== IGHV3-35 (Probable non-functional immunoglobulin heavy variable 3-35), Homo sapiens ==

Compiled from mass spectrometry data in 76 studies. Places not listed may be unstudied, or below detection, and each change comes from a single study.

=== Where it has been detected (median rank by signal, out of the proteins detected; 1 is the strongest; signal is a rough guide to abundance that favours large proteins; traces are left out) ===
* tear fluid  no. 160 of 2700 (4 studies, 130 to 1600)
* follicular fluid  no. 130 of 980 (1 study)
* surgical drain fluid  no. 210 of 1700 (1 study)
* blood serum  no. 120 of 400 (11 studies, middle half 98 to 140)
* blood plasma  no. 150 of 390 (30 studies, middle half 110 to 210)
* aortic valve  no. 480 of 3800 (1 study)
* bile  no. 420 of 2000 (2 studies, 370 to 470)
* aqueous humor  no. 340 of 1300 (2 studies, 120 to 560)
* saliva  no. 290 of 780 (4 studies, 160 to 480)
* stool  no. 210 of 370 (1 study)
* carotid atherosclerotic plaque  no. 820 of 4400 (1 study)
* thoracic aorta  no. 2000 of 6800 (1 study)
* sonicate fluid  no. 1600 of 2700 (1 study)
* uterine fluid  no. 1600 of 2400 (1 study)
* ovarian tumor  no. 3500 of 8900 (1 study)
* lung tumor  no. 3400 of 6800 (2 studies, 2300 to 4500)
* colon  no. 3300 of 5600 (2 studies, 2500 to 4000)
* right atrium  no. 3200 of 5200 (1 study)
* colorectal tumor  no. 5000 of 10000 (1 study)
* synovial membrane  no. 4400 of 7000 (1 study)
* head and neck squamous cell carcinoma tumor  no. 5600 of 9200 (1 study)

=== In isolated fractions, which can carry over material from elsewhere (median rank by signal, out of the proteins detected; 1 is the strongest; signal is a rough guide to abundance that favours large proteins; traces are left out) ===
* blood plasma, extracellular vesicles  no. 190 of 730 (3 studies, 87 to 190)
* urine, extracellular vesicles  no. 670 of 2800 (2 studies, 520 to 830)

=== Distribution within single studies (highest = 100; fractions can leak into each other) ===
* fractions of blood plasma: whole 100, extracellular vesicles 76, depleted of abundant proteins 2

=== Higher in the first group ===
* aortic valve tissue from human patients; severe calcific aortic stenosis vs non-stenotic controls: 2.3-fold (n=9)
* urine of people in living kidney transplantation; recipients 4 weeks after transplantation vs donors before transplantation: 1.7-fold (n=23)

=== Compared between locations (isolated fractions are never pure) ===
* Homo sapiens blood plasma; extracellular vesicles vs neat plasma: quantified only in plasma EVs (n=2, technical repeats)